**OsCyp3, Peptidyl-prolyl cis-trans isomerase in Oryza sativa [Q93VG0]**

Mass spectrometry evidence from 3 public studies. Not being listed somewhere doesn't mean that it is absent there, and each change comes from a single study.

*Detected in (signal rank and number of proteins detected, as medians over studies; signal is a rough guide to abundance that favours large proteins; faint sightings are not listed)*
• shoot; #1900 of 4300 (1 study)
• shoot (Oryza sativa with Rhizoctonia solani); #2200 of 4300 (1 study)
• leaf; #4200 of 8200 (2 studies, 2800 to 5500)